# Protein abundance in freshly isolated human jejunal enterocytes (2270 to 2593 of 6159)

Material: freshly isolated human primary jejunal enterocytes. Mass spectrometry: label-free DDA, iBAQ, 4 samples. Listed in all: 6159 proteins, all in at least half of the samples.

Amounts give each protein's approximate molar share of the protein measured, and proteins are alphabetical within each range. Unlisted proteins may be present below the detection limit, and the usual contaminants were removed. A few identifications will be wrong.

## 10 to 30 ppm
- AARS1 (Alanine--tRNA ligase, cytoplasmic)
- ABCB1 (ATP-dependent translocase ABCB1)
- ABCF1 (ATP-binding cassette sub-family F member 1)
- ABHD12 (Lysophosphatidylserine lipase ABHD12)
- ABHD5 (1-acylglycerol-3-phosphate O-acyltransferase ABHD5)
- ABRAXAS2 (BRISC complex subunit Abraxas 2)
- ACOT7 (Cytosolic acyl coenzyme A thioester hydrolase)
- ADCK5 (Uncharacterized aarF domain-containing protein kinase 5)
- ADK (Adenosine kinase)
- AGFG1 (Arf-GAP domain and FG repeat-containing protein 1)
- AKR1C1 (Aldo-keto reductase family 1 member C1)
- ALG5 (Dolichyl-phosphate beta-glucosyltransferase)
- ANO9 (Anoctamin-9)
- ANXA3 (Annexin A3)
- AP1G2 (AP-1 complex subunit gamma-like 2)
- AP3B1 (AP-3 complex subunit beta-1)
- AP5B1 (AP-5 complex subunit beta-1)
- APPL1 (DCC-interacting protein 13-alpha)
- ARFGEF2 (Brefeldin A-inhibited guanine nucleotide-exchange protein 2)
- ARFIP2 (Arfaptin-2)
- ARG2 (Arginase-2, mitochondrial)
- ARMCX3 (Armadillo repeat-containing X-linked protein 3)
- ARMT1 (Damage-control phosphatase ARMT1)
- ARSD (Arylsulfatase D)
- Atad1 (Outer mitochondrial transmembrane helix translocase)
- ATP13A1 (Endoplasmic reticulum transmembrane helix translocase)
- B3GALT5 (Beta-1,3-galactosyltransferase 5)
- BET1L (BET1-like protein)
- BLOC1S1 (Biogenesis of lysosome-related organelles complex 1 subunit 1)
- BRK1 (Protein BRICK1)
- Bzw1 (eIF5-mimic protein 2)
- C6orf120 (UPF0669 protein C6orf120)
- C6orf47 (Uncharacterized protein C6orf47)
- CACFD1 (Calcium channel flower homolog)
- Camk2g (Calcium/calmodulin-dependent protein kinase type II subunit gamma)
- CARM1 (Histone-arginine methyltransferase CARM1)
- CARMIL1 (F-actin-uncapping protein LRRC16A)
- CASP10 (Caspase-10)
- CBLC (E3 ubiquitin-protein ligase CBL-C)
- CCDC22 (Coiled-coil domain-containing protein 22)
- Ccdc6 (Coiled-coil domain-containing protein 6)
- CD247 (T-cell surface glycoprotein CD3 zeta chain)
- CD58 (Lymphocyte function-associated antigen 3)
- CD68 (Macrosialin)
- CD82 (CD82 antigen)
- CDC37 (Hsp90 co-chaperone Cdc37)
- CDC42SE2 (CDC42 small effector protein 2)
- CEACAM5 (Cell adhesion molecule CEACAM5)
- CES1 (Liver carboxylesterase 1)
- CES3 (Carboxylesterase 3)
- CHST5 (Carbohydrate sulfotransferase 5)
- CLN6 (Ceroid-lipofuscinosis neuronal protein 6)
- CMC2 (COX assembly mitochondrial protein 2 homolog)
- COG5 (Conserved oligomeric Golgi complex subunit 5)
- COPS4 (COP9 signalosome complex subunit 4)
- COX19 (Cytochrome c oxidase assembly protein COX19)
- CPQ (Carboxypeptidase Q)
- CREB3L3 (Cyclic AMP-responsive element-binding protein 3-like protein 3)
- CSK (Tyrosine-protein kinase CSK)
- CST3 (Cystatin-C)
- CTSG (Cathepsin G)
- CXADR (Coxsackievirus and adenovirus receptor)
- CYP2C18 (Cytochrome P450 2C18)
- CZIB (CXXC motif containing zinc binding protein)
- DAPK2 (Death-associated protein kinase 2)
- DCTN4 (Dynactin subunit 4)
- DDX19A (ATP-dependent RNA helicase DDX19A)
- DDX21 (Nucleolar RNA helicase 2)
- DDX39A (ATP-dependent RNA helicase DDX39A)
- DDX6 (Probable ATP-dependent RNA helicase DDX6)
- DENR (Density-regulated protein)
- DKC1 (H/ACA ribonucleoprotein complex subunit DKC1)
- DMAC2L (ATP synthase subunit s, mitochondrial)
- DNAJA3 (DnaJ homolog subfamily A member 3, mitochondrial)
- DPP7 (Dipeptidyl peptidase 2)
- DRAP1 (Dr1-associated corepressor)
- DUSP23 (Dual specificity protein phosphatase 23)
- ECPAS (Proteasome adapter and scaffold protein ECM29)
- EEA1 (Early endosome antigen 1)
- EEPD1 (Endonuclease/exonuclease/phosphatase family domain-containing protein 1)
- EIF3H (Eukaryotic translation initiation factor 3 subunit H)
- EIF4EBP1 (Eukaryotic translation initiation factor 4E-binding protein 1)
- EIF4G2 (Eukaryotic translation initiation factor 4 gamma 2)
- EMB (Embigin)
- EMC4 (ER membrane protein complex subunit 4)
- EMC7 (Endoplasmic reticulum membrane protein complex subunit 7)
- EMC8 (ER membrane protein complex subunit 8)
- ENOPH1 (Enolase-phosphatase E1)
- ENTPD8 (Ectonucleoside triphosphate diphosphohydrolase 8)
- FABP5 (Fatty acid-binding protein 5)
- FAM83E (Protein FAM83E)
- FBXL8 (F-box/LRR-repeat protein 8)
- FBXO7 (F-box only protein 7)
- FDXR (NADPH:adrenodoxin oxidoreductase, mitochondrial)
- FKBP11 (Peptidyl-prolyl cis-trans isomerase FKBP11)
- FLVCR1 (Choline/ethanolamine transporter FLVCR1)
- FUBP3 (Far upstream element-binding protein 3)
- FUT2 (Galactoside alpha-(1,2)-fucosyltransferase 2)
- GALNT2 (Polypeptide N-acetylgalactosaminyltransferase 2)
- GALNT7 (N-acetylgalactosaminyltransferase 7)
- GBA1 (Lysosomal acid glucosylceramidase)
- GCN1 (Stalled ribosome sensor GCN1)
- GLOD5 (Glyoxalase domain-containing protein 5)
- GMFG (Glia maturation factor gamma)
- GOLGA2 (Golgin subfamily A member 2)
- GUK1 (Guanylate kinase)
- GYS1 (Glycogen [starch] synthase, muscle)
- H2ac20/Hist2h2aa1 (Histone H2A type 2-C)
- H6PD (GDH/6PGL endoplasmic bifunctional protein)
- HDDC3 (Guanosine-3',5'-bis(diphosphate) 3'-pyrophosphohydrolase MESH1)
- HIP1R (Huntingtin-interacting protein 1-related protein)
- HNF4G (Hepatocyte nuclear factor 4-gamma)
- HSPH1 (Heat shock protein 105 kDa)
- IDE (Insulin-degrading enzyme)
- IGBP1 (Immunoglobulin-binding protein 1)
- IGHA1 (Immunoglobulin heavy constant alpha 1)
- IPO5 (Importin-5)
- IPO9 (Importin-9)
- IRF3 (Interferon regulatory factor 3)
- ITM2B (Integral membrane protein 2B)
- ITPKA (Inositol-trisphosphate 3-kinase A)
- KCTD12 (BTB/POZ domain-containing protein KCTD12)
- KTN1 (Kinectin)
- LANCL1 (Glutathione S-transferase LANCL1)
- LETMD1 (LETM1 domain-containing protein 1)
- LHPP (Phospholysine phosphohistidine inorganic pyrophosphate phosphatase)
- LLGL2 (LLGL scribble cell polarity complex component 2)
- LMF2 (Lipase maturation factor 2)
- LPCAT4 (Lysophospholipid acyltransferase LPCAT4)
- LRBA (Lipopolysaccharide-responsive and beige-like anchor protein)
- LRRC19 (Leucine-rich repeat-containing protein 19)
- LSM4 (U6 snRNA-associated Sm-like protein LSm4)
- LSM7 (U6 snRNA-associated Sm-like protein LSm7)
- LYN (Tyrosine-protein kinase Lyn)
- LYPLA2 (Acyl-protein thioesterase 2)
- LYRM4 (LYR motif-containing protein 4)
- LYRM7 (Complex III assembly factor LYRM7)
- MAN2B1 (Lysosomal alpha-mannosidase)
- MAN2B2 (Epididymis-specific alpha-mannosidase)
- MAP2K3 (Dual specificity mitogen-activated protein kinase kinase 3)
- MAP7 (Ensconsin)
- MAPK13 (Mitogen-activated protein kinase 13)
- MAPK14 (Mitogen-activated protein kinase 14)
- MCUR1 (Mitochondrial calcium uniporter regulator 1)
- MEMO1 (Protein MEMO1)
- MGAM2 (Probable maltase-glucoamylase 2)
- MGMT (Methylated-DNA--protein-cysteine methyltransferase)
- MIGA2 (Mitoguardin 2)
- MLN (Promotilin)
- MON1A (Vacuolar fusion protein MON1 homolog A)
- MPV17L2 (Mpv17-like protein 2)
- MRPL16 (Large ribosomal subunit protein uL16m)
- MRPL18 (Large ribosomal subunit protein uL18m)
- MRPL20 (Large ribosomal subunit protein bL20m)
- MRPL24 (Large ribosomal subunit protein uL24m)
- MRPL27 (Large ribosomal subunit protein bL27m)
- MRPL28 (Large ribosomal subunit protein bL28m)
- MRPL33 (Large ribosomal subunit protein bL33m)
- MRPL48 (Large ribosomal subunit protein mL48)
- MRPL55 (Large ribosomal subunit protein mL55)
- MRPL9 (Large ribosomal subunit protein bL9m)
- MRPS10 (Small ribosomal subunit protein uS10m)
- MRPS11 (Small ribosomal subunit protein uS11m)
- MRPS23 (Small ribosomal subunit protein mS23)
- MRPS28 (Small ribosomal subunit protein bS1m)
- MRPS9 (Small ribosomal subunit protein uS9m)
- MS4A10 (Membrane-spanning 4-domains subfamily A member 10)
- MSRB2 (Methionine-R-sulfoxide reductase B2, mitochondrial)
- MST1R (Macrophage-stimulating protein receptor)
- MTA2 (Metastasis-associated protein MTA2)
- MTRES1 (Mitochondrial transcription rescue factor 1)
- MYG1 (MYG1 exonuclease)
- MYO18A (Unconventional myosin-XVIIIa)
- MYORG (Myogenesis-regulating glycosidase)
- NAE1 (NEDD8-activating enzyme E1 regulatory subunit)
- NAT2 (Arylamine N-acetyltransferase 2)
- NCBP2 (Nuclear cap-binding protein subunit 2)
- NCEH1 (Neutral cholesterol ester hydrolase 1)
- NDUFB6 (NADH dehydrogenase [ubiquinone] 1 beta subcomplex subunit 6)
- NDUFV3 (NADH dehydrogenase [ubiquinone] flavoprotein 3, mitochondrial)
- NECAP1 (Adaptin ear-binding coat-associated protein 1)
- NECAP2 (Adaptin ear-binding coat-associated protein 2)
- NHERF4 (Na(+)/H(+) exchange regulatory cofactor NHE-RF4)
- NMI (N-myc-interactor)
- NMT1 (Glycylpeptide N-tetradecanoyltransferase 1)
- NPLOC4 (Nuclear protein localization protein 4 homolog)
- NUB1 (NEDD8 ultimate buster 1)
- NUDT2 (Bis(5'-nucleosyl)-tetraphosphatase [asymmetrical])
- NUMB (Protein numb homolog)
- NUP43 (Nucleoporin Nup43)
- PAFAH2 (Platelet-activating factor acetylhydrolase 2, cytoplasmic)
- PAM16 (Mitochondrial import inner membrane translocase subunit TIM16)
- PARP4 (Protein mono-ADP-ribosyltransferase PARP4)
- PCNA (Proliferating cell nuclear antigen)
- PDAP1 (28 kDa heat- and acid-stable phosphoprotein)
- PEX11A (Peroxisomal membrane protein 11A)
- PEX14 (Peroxisomal membrane protein PEX14)
- PFDN2 (Prefoldin subunit 2)
- PGGT1B (Geranylgeranyl transferase type-1 subunit beta)
- PIGT (GPI-anchor transamidase component PIGT)
- PIP4K2C (Phosphatidylinositol 5-phosphate 4-kinase type-2 gamma)
- PLAA (Phospholipase A-2-activating protein)
- PLEKHF1 (Pleckstrin homology domain-containing family F member 1)
- POFUT1 (GDP-fucose protein O-fucosyltransferase 1)
- POLR2C (DNA-directed RNA polymerase II subunit RPB3)
- Polr2l (DNA-directed RNA polymerases I, II, and III subunit RPABC5)
- PPIH (Peptidyl-prolyl cis-trans isomerase H)
- PPIL3 (Peptidyl-prolyl cis-trans isomerase-like 3)
- Ppp1ca (Serine/threonine-protein phosphatase PP1-alpha catalytic subunit)
- PPP1R1B (Protein phosphatase 1 regulatory subunit 1B)
- PPP5C (Serine/threonine-protein phosphatase 5)
- PPP6C (Serine/threonine-protein phosphatase 6 catalytic subunit)
- PRKCD (Protein kinase C delta type)
- PRPF4 (U4/U6 small nuclear ribonucleoprotein Prp4)
- PRPF40A (Pre-mRNA-processing factor 40 homolog A)
- Prps1 (Ribose-phosphate pyrophosphokinase 1)
- PRR15L (Proline-rich protein 15-like protein)
- PSMB5 (Proteasome subunit beta type-5)
- PSMD10 (26S proteasome non-ATPase regulatory subunit 10)
- PSMD7 (26S proteasome non-ATPase regulatory subunit 7)
- Psme3 (Proteasome activator complex subunit 3)
- PTCD3 (Small ribosomal subunit protein mS39)
- PXN (Paxillin)
- RAB17 (Ras-related protein Rab-17)
- RABL6 (Rab-like protein 6)
- RANGAP1 (Ran GTPase-activating protein 1)
- RAVER1 (Ribonucleoprotein PTB-binding 1)
- Rbbp4 (Histone-binding protein RBBP4)
- RBM4 (RNA-binding protein 4)
- RELA (Transcription factor p65)
- RIC8A (Chaperone Ric-8A)
- RNF170 (E3 ubiquitin-protein ligase RNF170)
- RO60 (RNA-binding protein RO60)
- RPE (Ribulose-phosphate 3-epimerase)
- Rraga/Rragb (Ras-related GTP-binding protein A)
- RSL1D1 (Ribosomal L1 domain-containing protein 1)
- RTKN (Rhotekin)
- RUSF1 (RUS family member 1)
- RWDD1 (RWD domain-containing protein 1)
- S100A13 (Protein S100-A13)
- S100P (Protein S100-P)
- SAE1 (SUMO-activating enzyme subunit 1)
- SART1 (U4/U6.U5 tri-snRNP-associated protein 1)
- SAT2 (Thialysine N-epsilon-acetyltransferase)
- SCAMP2 (Secretory carrier-associated membrane protein 2)
- SCRIB (Protein scribble homolog)
- SDF2 (Stromal cell-derived factor 2)
- SEC23B (Protein transport protein Sec23B)
- SEC24B (Protein transport protein Sec24B)
- SELENOH (Selenoprotein H)
- SELENOO (Protein adenylyltransferase SelO, mitochondrial)
- SEPSECS (O-phosphoseryl-tRNA(Sec) selenium transferase)
- SGTA (Small glutamine-rich tetratricopeptide repeat-containing protein alpha)
- SH3GLB2 (Endophilin-B2)
- SHC1 (SHC-transforming protein 1)
- SIRT2 (NAD-dependent protein deacetylase sirtuin-2)
- SIRT5 (NAD-dependent protein deacylase sirtuin-5, mitochondrial)
- Slc30a6 (Zinc transporter 6)
- SLC35C1 (GDP-fucose transporter 1)
- SLC46A3 (Lysosomal proton-coupled steroid conjugate and bile acid symporter SLC46A3)
- SLC4A4 (Electrogenic sodium bicarbonate cotransporter 1)
- SLC50A1 (Sugar transporter SWEET1)
- SLC7A8 (Large neutral amino acids transporter small subunit 2)
- SMAP1 (Stromal membrane-associated protein 1)
- SMIM7 (Small integral membrane protein 7)
- SNRNP40 (U5 small nuclear ribonucleoprotein 40 kDa protein)
- SNX15 (Sorting nexin-15)
- SPG7 (Mitochondrial inner membrane m-AAA protease component paraplegin)
- SPRYD7 (SPRY domain-containing protein 7)
- SRP54 (Signal recognition particle subunit SRP54)
- SRP68 (Signal recognition particle subunit SRP68)
- STAMBP (STAM-binding protein)
- STIM1 (Stromal interaction molecule 1)
- STOM (Stomatin)
- STX5 (Syntaxin-5)
- SUMO1 (Small ubiquitin-related modifier 1)
- TACO1 (Translational activator of cytochrome c oxidase 1)
- TBC1D17 (TBC1 domain family member 17)
- TBC1D22B (TBC1 domain family member 22B)
- TBC1D23 (TBC1 domain family member 23)
- TBL2 (Transducin beta-like protein 2)
- TF (Serotransferrin)
- THTPA (Thiamine-triphosphatase)
- TIAL1 (Nucleolysin TIAR)
- TJP3 (Tight junction protein ZO-3)
- TM6SF2 (Transmembrane 6 superfamily member 2)
- TM9SF1 (Transmembrane 9 superfamily member 1)
- TMEM135 (Transmembrane protein 135)
- TMEM181 (Transmembrane protein 181)
- TMEM43 (Transmembrane protein 43)
- TMPPE (Transmembrane protein with metallophosphoesterase domain)
- TNIK (TRAF2 and NCK-interacting protein kinase)
- Tomm40l (Mitochondrial import receptor subunit TOM40B)
- TRAM1 (Translocating chain-associated membrane protein 1)
- TRAPPC4 (Trafficking protein particle complex subunit 4)
- TREH (Trehalase)
- TUBA1C (Tubulin alpha-1C chain)
- UBA2 (SUMO-activating enzyme subunit 2)
- UBE2J1 (Ubiquitin-conjugating enzyme E2 J1)
- UBE2R2 (Ubiquitin-conjugating enzyme E2 R2)
- UBE2V1 (Ubiquitin-conjugating enzyme E2 variant 1)
- UBE2Z (Ubiquitin-conjugating enzyme E2 Z)
- UBE4A (Ubiquitin conjugation factor E4 A)
- UBR4 (E3 ubiquitin-protein ligase UBR4)
- UCHL5 (Ubiquitin carboxyl-terminal hydrolase isozyme L5)
- UFD1 (Ubiquitin recognition factor in ER-associated degradation protein 1)
- UQCC3 (Ubiquinol-cytochrome-c reductase complex assembly factor 3)
- USP7 (Ubiquitin carboxyl-terminal hydrolase 7)
- USP9X (Ubiquitin carboxyl-terminal hydrolase 9X)
- VAC14 (Protein VAC14 homolog)
- VAMP8 (Vesicle-associated membrane protein 8)
- VAV2 (Guanine nucleotide exchange factor VAV2)
- WASH3P/WASH2P/WASHC1 (Putative WAS protein family homolog 3)
- WASL (Actin nucleation-promoting factor WASL)
- WDR13 (WD repeat-containing protein 13)
- WIPF2 (WAS/WASL-interacting protein family member 2)
- XRN2 (5'-3' exoribonuclease 2)
- YARS1 (Tyrosine--tRNA ligase, cytoplasmic)
- YARS2 (Tyrosine--tRNA ligase, mitochondrial)
- ZBTB7B (Zinc finger and BTB domain-containing protein 7B)
- ZFYVE19 (Abscission/NoCut checkpoint regulator)
- ZNF326 (DBIRD complex subunit ZNF326)
- ZNRD2 (Protein ZNRD2)
- ZNRF2 (E3 ubiquitin-protein ligase ZNRF2)